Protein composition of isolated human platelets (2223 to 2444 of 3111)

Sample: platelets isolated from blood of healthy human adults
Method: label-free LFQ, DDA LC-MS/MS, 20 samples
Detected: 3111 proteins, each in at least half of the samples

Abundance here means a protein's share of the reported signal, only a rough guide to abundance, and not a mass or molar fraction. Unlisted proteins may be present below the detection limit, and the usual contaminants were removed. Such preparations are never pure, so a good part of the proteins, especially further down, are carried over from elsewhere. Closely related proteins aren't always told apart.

LANCL2 (LanC-like protein 2): 7.7 ppm, found in 19 of 20, annotated in: nucleus and cytoplasm; DNAJC5 (DnaJ homolog subfamily C member 5): 7.7 ppm, found in 17 of 20, annotated in: cytoplasm and cytosol; ABHD17B (Alpha/beta hydrolase domain-containing protein 17B): 7.7 ppm, found in 17 of 20, annotated in: cell membrane and recycling endosome membrane; PPM1L (Protein phosphatase 1L): 7.7 ppm, found in 18 of 20, annotated in: membrane; BABAM1 (BRISC and BRCA1-A complex member 1): 7.7 ppm, annotated in: cytoplasm and nucleus; NDUFV2 (NADH dehydrogenase [ubiquinone] flavoprotein 2, mitochondrial): 7.7 ppm, found in 13 of 20, annotated in: mitochondrion; TXNRD2 (Thioredoxin reductase 2, mitochondrial): 7.7 ppm, found in 19 of 20, annotated in: mitochondrion; PRKAB1 (5'-AMP-activated protein kinase subunit beta-1): 7.7 ppm; FRY (Protein furry homolog): 7.7 ppm, annotated in: cytoplasm and cytoskeleton; TSC22D3 (TSC22 domain family protein 3): 7.6 ppm, found in 15 of 20, annotated in: cytoplasm and nucleus; LSM2 (U6 snRNA-associated Sm-like protein LSm2): 7.6 ppm, found in 14 of 20, annotated in: nucleus; PLOD3 (Multifunctional procollagen lysine hydroxylase and glycosyltransferase LH3): 7.6 ppm, annotated in: rough endoplasmic reticulum and endoplasmic reticulum; TM6SF1 (Transmembrane 6 superfamily member 1): 7.6 ppm, found in 19 of 20, annotated in: lysosome; TBXA2R (Thromboxane A2 receptor): 7.6 ppm, annotated in: cell membrane; INPP5K (Inositol polyphosphate 5-phosphatase K): 7.6 ppm, found in 19 of 20, annotated in: endoplasmic reticulum and cytoplasm; SZRD1 (SUZ RNA-binding domain-containing): 7.6 ppm, found in 17 of 20; CLCN4 (H(+)/Cl(-) exchange transporter 4): 7.6 ppm, found in 16 of 20, annotated in: early endosome membrane and late endosome membrane; GLRX5 (Glutaredoxin-related protein 5, mitochondrial): 7.6 ppm, annotated in: mitochondrion; TRAF6 (TNF receptor-associated factor 6): 7.6 ppm, annotated in: cytoplasm and cell cortex; RPIA (Ribose-5-phosphate isomerase): 7.6 ppm; CTNNA1 (Catenin alpha-1): 7.5 ppm, found in 15 of 20, annotated in: cytoplasm and cytoskeleton.
ANKRD13A (Ankyrin repeat domain-containing protein 13A): 7.5 ppm, annotated in: cell membrane and late endosome; ALDH5A1 (Succinate-semialdehyde dehydrogenase, mitochondrial): 7.5 ppm, annotated in: mitochondrion; ZFAND1 (AN1-type zinc finger protein 1): 7.5 ppm, found in 18 of 20, annotated in: cytoplasm and stress granule; EMC8 (ER membrane protein complex subunit 8): 7.5 ppm, annotated in: endoplasmic reticulum; DDRGK1 (DDRGK domain-containing protein 1): 7.5 ppm, found in 18 of 20, annotated in: endoplasmic reticulum; MYO1G (Unconventional myosin-Ig): 7.5 ppm, annotated in: cell membrane and cell projection; NDUFA7 (NADH dehydrogenase [ubiquinone] 1 alpha subcomplex subunit 7): 7.5 ppm, annotated in: mitochondrion; VAT1 (Synaptic vesicle membrane protein VAT-1 homolog): 7.5 ppm, found in 19 of 20, annotated in: cytoplasm and mitochondrion; TFAM (Transcription factor A, mitochondrial): 7.5 ppm, found in 16 of 20, annotated in: mitochondrion; RABEP2 (Rab GTPase-binding effector protein 2): 7.5 ppm, annotated in: cytoplasm and early endosome; CRYZ (Quinone oxidoreductase): 7.5 ppm, found in 16 of 20, annotated in: cytoplasm; BTN3A1 (Butyrophilin subfamily 3 member A1): 7.4 ppm, found in 18 of 20, annotated in: cell membrane; GFPT1 (Glutamine--fructose-6-phosphate aminotransferase [isomerizing] 1): 7.4 ppm; ACVR1 (Activin receptor type-1): 7.4 ppm, annotated in: membrane; SARS2 (Serine--tRNA ligase, mitochondrial): 7.4 ppm, annotated in: mitochondrion; PGP (Glycerol-3-phosphate phosphatase): 7.4 ppm; SDF2 (Stromal cell-derived factor 2): 7.4 ppm, found in 19 of 20, annotated in: secreted; DMAC2L (ATP synthase subunit s, mitochondrial): 7.4 ppm, annotated in: mitochondrion; LAMTOR2 (Ragulator complex protein LAMTOR2): 7.4 ppm, annotated in: late endosome membrane and lysosome; BCKDK (Branched-chain alpha-ketoacid dehydrogenase kinase): 7.4 ppm, found in 17 of 20, annotated in: mitochondrion; ITIH1 (Inter-alpha-trypsin inhibitor heavy chain H1): 7.4 ppm, annotated in: secreted.
ARFGAP1 (ADP-ribosylation factor GTPase-activating protein 1): 7.4 ppm, annotated in: cytoplasm and Golgi; TXNDC9 (Thioredoxin domain-containing protein 9): 7.4 ppm, found in 19 of 20, annotated in: cytoplasm and nucleus; VPS41 (Vacuolar protein sorting-associated protein 41 homolog): 7.3 ppm, annotated in: endosome membrane and late endosome membrane; UBE2F (NEDD8-conjugating enzyme UBE2F): 7.3 ppm, found in 14 of 20; LIMD2 (LIM domain-containing protein 2): 7.3 ppm, found in 15 of 20, annotated in: cytoplasm and nucleus; MAN2B1 (Lysosomal alpha-mannosidase): 7.3 ppm, annotated in: lysosome; BAG2 (BAG family molecular chaperone regulator 2): 7.3 ppm; NBR1 (Next to BRCA1 gene 1 protein): 7.3 ppm, found in 18 of 20, annotated in: cytoplasm and cytoplasmic vesicle; AGO1 (Protein argonaute-1): 7.3 ppm, found in 19 of 20, annotated in: cytoplasm and p-body; GMIP (GEM-interacting protein): 7.2 ppm; SCYL1 (N-terminal kinase-like protein): 7.2 ppm, found in 18 of 20, annotated in: cytoplasm and cytoskeleton; RELA (Transcription factor p65): 7.2 ppm, annotated in: nucleus and cytoplasm; TMED1 (Transmembrane emp24 domain-containing protein 1): 7.2 ppm, found in 13 of 20, annotated in: cell membrane and endoplasmic reticulum; DPP9 (Dipeptidyl peptidase 9): 7.2 ppm, annotated in: cytoplasm and cytosol; NDUFB11 (NADH dehydrogenase [ubiquinone] 1 beta subcomplex subunit 11, mitochondrial): 7.2 ppm, found in 17 of 20, annotated in: mitochondrion; BTF3L4 (Transcription factor BTF3 homolog 4): 7.2 ppm, found in 18 of 20; CXorf38 (Uncharacterized protein CXorf38): 7.2 ppm, found in 15 of 20; BRAF (Serine/threonine-protein kinase B-raf): 7.1 ppm, found in 18 of 20, annotated in: nucleus and cytoplasm; TRAPPC5 (Trafficking protein particle complex subunit 5): 7.1 ppm, annotated in: Golgi and endoplasmic reticulum; SFXN2 (Sideroflexin-2): 7.1 ppm, annotated in: mitochondrion; STX8 (Syntaxin-8): 7.1 ppm, annotated in: membrane.
GOLGA5 (Golgin subfamily A member 5): 7.1 ppm, annotated in: Golgi; ARMH3 (Armadillo-like helical domain-containing protein 3): 7.1 ppm, found in 18 of 20, annotated in: Golgi and cytoplasm; AIDA (Axin interactor, dorsalization-associated protein): 7.1 ppm; PHKA2 (Phosphorylase b kinase regulatory subunit alpha, liver isoform): 7.1 ppm, annotated in: cell membrane; NENF (Neudesin): 7.1 ppm, found in 19 of 20, annotated in: secreted and extracellular space; TAF15 (TATA-binding protein-associated factor 2N): 7.1 ppm, annotated in: nucleus and cytoplasm; DNAJC7 (DnaJ homolog subfamily C member 7): 7 ppm, annotated in: cytoplasm and nucleus; MAN2A2 (Alpha-mannosidase 2x): 7 ppm, annotated in: Golgi; PEX11B (Peroxisomal membrane protein 11B): 7 ppm, found in 19 of 20, annotated in: peroxisome; COMMD2 (COMM domain-containing protein 2): 7 ppm, found in 19 of 20, annotated in: cytoplasm; VPS37A (Vacuolar protein sorting-associated protein 37A): 7 ppm, annotated in: late endosome membrane and nucleus; CHORDC1 (Cysteine and histidine-rich domain-containing protein 1): 7 ppm; PDCD6 (Programmed cell death protein 6): 7 ppm, found in 16 of 20, annotated in: endoplasmic reticulum and cytoplasmic vesicle; SCAMP1 (Secretory carrier-associated membrane protein 1): 7 ppm, found in 19 of 20, annotated in: Golgi and recycling endosome membrane; SESTD1 (SEC14 domain and spectrin repeat-containing protein 1): 7 ppm, found in 18 of 20; GOLPH3L (Golgi phosphoprotein 3-like): 7 ppm, found in 19 of 20, annotated in: Golgi; SLC35B4 (Nucleotide sugar transporter SLC35B4): 7 ppm, found in 13 of 20, annotated in: endoplasmic reticulum; MICAL3 ([F-actin]-monooxygenase MICAL3): 7 ppm, annotated in: cytoplasm and cell cortex; TRIM56 (E3 ubiquitin-protein ligase TRIM56): 7 ppm, found in 16 of 20, annotated in: cytoplasm; GIT2 (ARF GTPase-activating protein GIT2): 6.9 ppm; SV2A (Synaptic vesicle glycoprotein 2A): 6.9 ppm, annotated in: presynapse and cytoplasmic vesicle.
GSTT2B/GSTT2 (Glutathione S-transferase theta-2B): 6.9 ppm, found in 11 of 20, annotated in: cytoplasm and cytosol; NDUFS7 (NADH dehydrogenase [ubiquinone] iron-sulfur protein 7, mitochondrial): 6.9 ppm, found in 15 of 20, annotated in: mitochondrion; SLC6A6 (Sodium- and chloride-dependent taurine transporter): 6.9 ppm, annotated in: cell membrane; PRRC2C (Protein PRRC2C): 6.8 ppm, annotated in: cytoplasm and stress granule; MAP2K6 (Dual specificity mitogen-activated protein kinase kinase 6): 6.8 ppm, found in 15 of 20, annotated in: nucleus and cytoplasm; CEP44 (Centrosomal protein of 44 kDa): 6.8 ppm, found in 13 of 20, annotated in: cytoplasm and cytoskeleton; CASP4 (Caspase-4): 6.8 ppm, annotated in: cytoplasm and cytosol; RO60 (RNA-binding protein RO60): 6.8 ppm, found in 19 of 20, annotated in: cytoplasm; SQSTM1 (Sequestosome-1): 6.8 ppm, annotated in: cytoplasmic vesicle and autophagosome; MAP4K5 (Mitogen-activated protein kinase kinase kinase kinase 5): 6.8 ppm, annotated in: cytoplasm; TMEM87A (Transmembrane protein 87A): 6.8 ppm, found in 13 of 20, annotated in: cell membrane and Golgi; PSMD14 (26S proteasome non-ATPase regulatory subunit 14): 6.8 ppm; RNPEP (Aminopeptidase B): 6.8 ppm, annotated in: secreted; TAB3 (TGF-beta-activated kinase 1 and MAP3K7-binding protein 3): 6.8 ppm; MAPK3 (Mitogen-activated protein kinase 3): 6.8 ppm, annotated in: cytoplasm and nucleus; NDUFA13 (NADH dehydrogenase [ubiquinone] 1 alpha subcomplex subunit 13): 6.8 ppm, found in 16 of 20, annotated in: mitochondrion and nucleus; CPPED1 (Serine/threonine-protein phosphatase CPPED1): 6.7 ppm, found in 16 of 20, annotated in: cytoplasm; NF1 (Neurofibromin): 6.7 ppm, found in 19 of 20, annotated in: nucleus and nucleolus; HIKESHI (Protein Hikeshi): 6.7 ppm, found in 16 of 20, annotated in: cytoplasm and cytosol; TIMP3 (Metalloproteinase inhibitor 3): 6.7 ppm, found in 19 of 20, annotated in: secreted and extracellular space; OSBPL9 (Oxysterol-binding protein-related protein 9): 6.7 ppm, annotated in: late endosome membrane and Golgi.
RAD23A (UV excision repair protein RAD23 homolog A): 6.7 ppm, found in 16 of 20, annotated in: nucleus; NAGA (Alpha-N-acetylgalactosaminidase): 6.7 ppm, found in 19 of 20, annotated in: lysosome; LYPLAL1 (Lysophospholipase-like protein 1): 6.6 ppm, found in 19 of 20, annotated in: cytoplasm and cytosol; EHBP1 (EH domain-binding protein 1): 6.6 ppm, annotated in: cytoplasm and membrane; RHOT2 (Mitochondrial Rho GTPase 2): 6.6 ppm, annotated in: mitochondrion; ATP6AP1 (V-type proton ATPase subunit S1): 6.6 ppm, found in 18 of 20, annotated in: endoplasmic reticulum and cytoplasmic vesicle; CCDC93 (Coiled-coil domain-containing protein 93): 6.6 ppm, annotated in: early endosome; PMPCB (Mitochondrial-processing peptidase subunit beta): 6.6 ppm, annotated in: mitochondrion; ACYP1 (Acylphosphatase-1): 6.6 ppm, found in 18 of 20; AFTPH (Aftiphilin): 6.6 ppm, annotated in: cytoplasm and perinuclear region; RALGAPA1 (Ral GTPase-activating protein subunit alpha-1): 6.6 ppm, found in 15 of 20, annotated in: cytoplasm and nucleus; SORD (Sorbitol dehydrogenase): 6.6 ppm, found in 18 of 20, annotated in: mitochondrion and cell projection; MRE11 (Double-strand break repair protein MRE11): 6.6 ppm, found in 18 of 20, annotated in: nucleus and chromosome; CUX1 (Protein CASP): 6.6 ppm, annotated in: Golgi; CHST12 (Carbohydrate sulfotransferase 12): 6.6 ppm, found in 18 of 20, annotated in: Golgi; PBDC1 (Protein PBDC1): 6.6 ppm, found in 19 of 20; NGLY1 (Peptide-N(4)-(N-acetyl-beta-glucosaminyl)asparagine amidase): 6.6 ppm, annotated in: cytoplasm; MINK1 (Misshapen-like kinase 1): 6.5 ppm, annotated in: cytoplasm and postsynaptic density; SDHC (Succinate dehydrogenase cytochrome b560 subunit, mitochondrial): 6.5 ppm, found in 19 of 20, annotated in: mitochondrion; CRK (Adapter molecule crk): 6.5 ppm, annotated in: cytoplasm and cell membrane; CPNE2 (Copine-2): 6.5 ppm, annotated in: cytoplasm and nucleus.
PZP (Pregnancy zone protein): 6.5 ppm, found in 13 of 20, annotated in: secreted; SIDT1 (SID1 transmembrane family member 1): 6.5 ppm, found in 16 of 20, annotated in: membrane; FAM91A1 (Protein FAM91A1): 6.5 ppm, annotated in: Golgi and cytoplasmic vesicle; COMMD9 (COMM domain-containing protein 9): 6.5 ppm, found in 19 of 20, annotated in: nucleus and cytoplasmic vesicle; ARMC6 (Armadillo repeat-containing protein 6): 6.5 ppm, found in 19 of 20; SLC4A2 (Anion exchange protein 2): 6.4 ppm, annotated in: apical cell membrane and basolateral cell membrane; PCYOX1 (Prenylcysteine oxidase 1): 6.4 ppm, annotated in: lysosome; DLG1 (Disks large homolog 1): 6.4 ppm, found in 19 of 20, annotated in: cell membrane and basolateral cell membrane; L2HGDH (L-2-hydroxyglutarate dehydrogenase, mitochondrial): 6.4 ppm, found in 14 of 20, annotated in: mitochondrion; APOA2 (Apolipoprotein A-II): 6.4 ppm, found in 10 of 20, annotated in: secreted; CCDC88C (Protein Daple): 6.4 ppm, annotated in: cytoplasm and cell junction; STK3 (Serine/threonine-protein kinase 3): 6.4 ppm, annotated in: cytoplasm and nucleus; SYNE1 (Nesprin-1): 6.4 ppm, found in 15 of 20, annotated in: nucleus and cytoplasm; AASDHPPT (L-aminoadipate-semialdehyde dehydrogenase-phosphopantetheinyl transferase): 6.4 ppm, found in 16 of 20, annotated in: cytoplasm and cytosol; NCLN (BOS complex subunit NCLN): 6.3 ppm, annotated in: endoplasmic reticulum; TSC2 (Tuberin): 6.3 ppm, annotated in: lysosome and cytoplasm; RGS19 (Regulator of G-protein signaling 19): 6.3 ppm, found in 14 of 20, annotated in: membrane; PDE12 (2',5'-phosphodiesterase 12): 6.3 ppm, annotated in: mitochondrion; MSRB3 (Methionine-R-sulfoxide reductase B3): 6.3 ppm, found in 17 of 20, annotated in: endoplasmic reticulum and mitochondrion; CCDC25 (Coiled-coil domain-containing protein 25): 6.3 ppm, annotated in: cell membrane and endomembrane system; UGDH (UDP-glucose 6-dehydrogenase): 6.3 ppm.
LCMT1 (Leucine carboxyl methyltransferase 1): 6.3 ppm, found in 16 of 20; PEA15 (Astrocytic phosphoprotein PEA-15): 6.3 ppm, found in 10 of 20, annotated in: cytoplasm; NMNAT3 (Nicotinamide/nicotinic acid mononucleotide adenylyltransferase 3): 6.3 ppm, annotated in: mitochondrion; AKT1 (RAC-alpha serine/threonine-protein kinase): 6.3 ppm, found in 18 of 20, annotated in: cytoplasm and nucleus; ELMOD2 (ELMO domain-containing protein 2): 6.2 ppm; MRI1 (Methylthioribose-1-phosphate isomerase): 6.2 ppm, found in 17 of 20, annotated in: nucleus and cytoplasm; AP2S1 (AP-2 complex subunit sigma): 6.2 ppm, annotated in: cell membrane and membrane; DTX3L (E3 ubiquitin-protein ligase DTX3L): 6.2 ppm, annotated in: cytoplasm and nucleus; XRN1 (5'-3' exoribonuclease 1): 6.2 ppm, found in 19 of 20, annotated in: cytoplasm; DPAGT1 (UDP-N-acetylglucosamine--dolichyl-phosphate N-acetylglucosaminephosphotransferase): 6.2 ppm, found in 15 of 20, annotated in: endoplasmic reticulum; CCDC90B (Coiled-coil domain-containing protein 90B, mitochondrial): 6.2 ppm, found in 15 of 20, annotated in: mitochondrion; ANXA6 (Annexin A6): 6.2 ppm, annotated in: cytoplasm and melanosome; AHCYL1 (S-adenosylhomocysteine hydrolase-like protein 1): 6.2 ppm, found in 15 of 20, annotated in: endoplasmic reticulum and cytoplasm; TMX4 (Thioredoxin-related transmembrane protein 4): 6.2 ppm, found in 14 of 20, annotated in: nucleus and endoplasmic reticulum; GNG10/DNAJC25 (Guanine nucleotide-binding protein G(I)/G(S)/G(O) subunit gamma-10): 6.2 ppm, found in 11 of 20, annotated in: cell membrane; EMC3 (ER membrane protein complex subunit 3): 6.2 ppm, found in 18 of 20, annotated in: endoplasmic reticulum; NT5DC1 (5'-nucleotidase domain-containing protein 1): 6.2 ppm, found in 19 of 20; ARHGAP25 (Rho GTPase-activating protein 25): 6.1 ppm, found in 19 of 20; JAK1 (Tyrosine-protein kinase JAK1): 6.1 ppm, annotated in: endomembrane system; YIF1B (Protein YIF1B): 6.1 ppm, annotated in: endoplasmic reticulum and Golgi; EIF2B2 (Translation initiation factor eIF2B subunit beta): 6.1 ppm, found in 19 of 20, annotated in: cytoplasm and cytosol.
MMAB (Corrinoid adenosyltransferase MMAB): 6.1 ppm, found in 13 of 20, annotated in: mitochondrion; C7orf25 (UPF0415 protein C7orf25): 6 ppm, found in 19 of 20; APCS (Serum amyloid P-component): 6 ppm, found in 18 of 20, annotated in: secreted; STAT6 (Signal transducer and activator of transcription 6): 6 ppm, found in 19 of 20, annotated in: cytoplasm and nucleus; ILVBL (2-hydroxyacyl-CoA lyase 2): 6 ppm, annotated in: endoplasmic reticulum; EIF2AK2 (Interferon-induced, double-stranded RNA-activated protein kinase): 6 ppm, found in 19 of 20, annotated in: cytoplasm and nucleus; ACACA (Acetyl-CoA carboxylase 1): 6 ppm, found in 19 of 20, annotated in: cytoplasm and cytosol; RCN1 (Reticulocalbin-1): 6 ppm, annotated in: endoplasmic reticulum; SUCLG2 (Succinate--CoA ligase [GDP-forming] subunit beta, mitochondrial): 6 ppm, found in 18 of 20, annotated in: mitochondrion; GID8 (Glucose-induced degradation protein 8 homolog): 5.9 ppm, found in 15 of 20, annotated in: cytoplasm and nucleus; VIPAS39 (Spermatogenesis-defective protein 39 homolog): 5.9 ppm, found in 18 of 20, annotated in: cytoplasm and cytoplasmic vesicle; RAE1 (mRNA export factor RAE1): 5.9 ppm, annotated in: cytoplasm and nucleus; AP4E1 (AP-4 complex subunit epsilon-1): 5.9 ppm, found in 16 of 20, annotated in: Golgi; IARS1 (Isoleucine--tRNA ligase, cytoplasmic): 5.9 ppm, annotated in: cytoplasm and cytosol; COMMD3 (COMM domain-containing protein 3): 5.9 ppm, found in 19 of 20, annotated in: cytoplasm and nucleus; HTRA2 (Serine protease HTRA2, mitochondrial): 5.9 ppm, found in 17 of 20, annotated in: mitochondrion and endoplasmic reticulum; TIMM9 (Mitochondrial import inner membrane translocase subunit Tim9): 5.9 ppm, annotated in: mitochondrion; PANK4 (4'-phosphopantetheine phosphatase): 5.9 ppm, annotated in: cytoplasm; CRYZL1 (Quinone oxidoreductase-like protein 1): 5.9 ppm, found in 17 of 20, annotated in: early endosome; PRRC2A (Protein PRRC2A): 5.9 ppm, annotated in: cytoplasm and nucleus; IFT27 (Intraflagellar transport protein 27 homolog): 5.9 ppm, found in 19 of 20, annotated in: cell projection and cilium.
CHUK (Inhibitor of nuclear factor kappa-B kinase subunit alpha): 5.9 ppm, found in 18 of 20, annotated in: cytoplasm and nucleus; RASAL3 (RAS protein activator like-3): 5.8 ppm, found in 16 of 20, annotated in: cytoplasm and cell cortex; ASRGL1 (Isoaspartyl peptidase/L-asparaginase): 5.8 ppm, annotated in: cytoplasm; PPP6R2 (Serine/threonine-protein phosphatase 6 regulatory subunit 2): 5.8 ppm, annotated in: cytoplasm; PPP3CB (Serine/threonine-protein phosphatase 2B catalytic subunit beta isoform): 5.8 ppm, found in 16 of 20, annotated in: cytoplasm; PON1 (Serum paraoxonase/arylesterase 1): 5.8 ppm, found in 10 of 20, annotated in: secreted and extracellular space; BASP1 (Brain acid soluble protein 1): 5.8 ppm, annotated in: cell membrane and cell projection; FAM136A (Protein FAM136A): 5.8 ppm, found in 19 of 20; ATXN2L (Ataxin-2-like protein): 5.8 ppm, found in 18 of 20, annotated in: membrane and cytoplasm; TFRC (Transferrin receptor protein 1): 5.8 ppm, annotated in: cell membrane and melanosome; FECH (Ferrochelatase, mitochondrial): 5.8 ppm, found in 19 of 20, annotated in: mitochondrion; ELAVL1 (ELAV-like protein 1): 5.7 ppm, annotated in: cytoplasm and nucleus; IGHG2 (Immunoglobulin heavy constant gamma 2): 5.7 ppm, found in 11 of 20, annotated in: secreted and cell membrane; COMMD1 (COMM domain-containing protein 1): 5.7 ppm, found in 17 of 20, annotated in: nucleus and cytoplasm; ADPGK (ADP-dependent glucokinase): 5.7 ppm, found in 18 of 20, annotated in: secreted; CLPP (ATP-dependent Clp protease proteolytic subunit, mitochondrial): 5.7 ppm, found in 16 of 20, annotated in: mitochondrion; CFB (Complement factor B): 5.7 ppm, found in 18 of 20, annotated in: secreted and cell surface; TMEM63B (Mechanosensitive cation channel TMEM63B): 5.7 ppm, annotated in: cell membrane and endoplasmic reticulum; TRAPPC6B (Trafficking protein particle complex subunit 6B): 5.7 ppm, found in 18 of 20, annotated in: Golgi and endoplasmic reticulum; TTC9C (Tetratricopeptide repeat protein 9C): 5.7 ppm, found in 12 of 20; ARAF (Serine/threonine-protein kinase A-Raf): 5.7 ppm, found in 18 of 20.
CEP250 (Centrosome-associated protein CEP250): 5.7 ppm, annotated in: cytoplasm and perinuclear region; CAMK2D (Calcium/calmodulin-dependent protein kinase type II subunit delta): 5.7 ppm, found in 13 of 20, annotated in: cell membrane and sarcolemma; RINL (Ras and Rab interactor-like protein): 5.7 ppm, found in 18 of 20, annotated in: cell projection and ruffle; C8orf82 (UPF0598 protein C8orf82): 5.7 ppm, found in 17 of 20; ADSS2 (Adenylosuccinate synthetase isozyme 2): 5.7 ppm, found in 18 of 20, annotated in: cytoplasm and mitochondrion; IPO8 (Importin-8): 5.7 ppm, found in 15 of 20, annotated in: cytoplasm and nucleus; ATG2B (Autophagy-related protein 2 homolog B): 5.7 ppm, found in 19 of 20, annotated in: preautophagosomal structure membrane and lipid droplet; RNASEH2A (Ribonuclease H2 subunit A): 5.7 ppm, found in 13 of 20, annotated in: nucleus; GGA1 (ADP-ribosylation factor-binding protein GGA1): 5.6 ppm, found in 19 of 20, annotated in: Golgi and endosome membrane; PLSCR1 (Phospholipid scramblase 1): 5.6 ppm, annotated in: cell membrane and nucleus; ABCD1 (ATP-binding cassette sub-family D member 1): 5.6 ppm, found in 18 of 20, annotated in: peroxisome and mitochondrion; AGAP2 (Arf-GAP with GTPase, ANK repeat and PH domain-containing protein 2): 5.6 ppm, found in 19 of 20, annotated in: cytoplasm and nucleus.